Title: Borcs6 (BLOC-1-related complex subunit 6), Rattus norvegicus

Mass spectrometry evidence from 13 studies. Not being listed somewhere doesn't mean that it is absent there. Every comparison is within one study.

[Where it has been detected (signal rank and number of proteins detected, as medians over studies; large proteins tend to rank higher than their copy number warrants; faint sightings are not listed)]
bone marrow mesenchymal stromal cells | no. 2500 of 7300 (1 study)
neurointermediate lobe of pituitary | no. 3000 of 7400 (2 studies, 2600 to 3400)
NR8383 cells | no. 2900 of 6000 (1 study)
lateral septum | no. 2400 of 3800 (1 study)
testis | no. 3000 of 5600 (1 study)
frontal cortex | no. 3500 of 6700 (1 study)
trigeminal ganglion | no. 3200 of 4800 (1 study)
cultured neuronal cells | no. 3800 of 6300 (1 study)
hippocampus | no. 4700 of 8000 (3 studies, 2700 to 5300)

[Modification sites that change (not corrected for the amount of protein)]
S173 phosphorylation (Q66H43): differentiated rat L6 myotubes | DNP vs untreated | 1.6x higher (n=4)